**Hex2Cer 18:2;O2/22:0**

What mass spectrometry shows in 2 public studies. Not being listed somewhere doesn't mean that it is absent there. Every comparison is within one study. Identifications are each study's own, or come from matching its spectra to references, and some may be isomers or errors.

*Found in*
aortic valve (Homo sapiens)	1 study
kidney (Mus musculus)	1 study

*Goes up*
fibrotic vs mildly diseased section, in tricuspid aortic valve tissue from female patients with fibro-calcific aortic valve disease: 6.9x (n=6)
calcific vs mildly diseased section, in tricuspid aortic valve tissue from female patients with fibro-calcific aortic valve disease: 11x (n=6)
calcific vs mildly diseased section, in tricuspid aortic valve tissue from male patients with fibro-calcific aortic valve disease: 2.6x (n=8)
calcific vs mildly diseased section, in bicuspid aortic valve tissue from male patients with fibro-calcific aortic valve disease: 4.1x (n=4)